ADGRE5 (Adhesion G protein-coupled receptor E5) in Bos taurus

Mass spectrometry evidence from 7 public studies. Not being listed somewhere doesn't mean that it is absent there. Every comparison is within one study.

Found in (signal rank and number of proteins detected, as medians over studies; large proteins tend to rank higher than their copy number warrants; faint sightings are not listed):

- myoblasts — #980 of 4800 (1 study)
- milk somatic cells — #940 of 1500 (1 study)
- embryo — #1200 of 1700 (1 study)
- MDBK cells — #2200 of 3100 (1 study)
- kidney — #2800 of 5200 (1 study)

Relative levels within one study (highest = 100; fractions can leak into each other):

- endometrium decellularized extracellular matrix 100, oviduct decellularized extracellular matrix 56, ovarian medulla decellularized extracellular matrix 48

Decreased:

- heat inactivation after EV depletion vs heat inactivation before EV depletion, in small extracellular vesicles isolated by ultracentrifugation from foetal bovine serum: 1.6-fold (n=3)
- conventional differentiation medium vs undifferentiated myoblasts in myoblast medium, in primary bovine myoblast lines derived from skeletal muscle and expanded in culture: 1.5-fold (n=2)

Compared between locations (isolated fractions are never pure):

- endometrium vs oviduct, in Bos taurus decellularized extracellular matrix: 1.8-fold higher (n=10)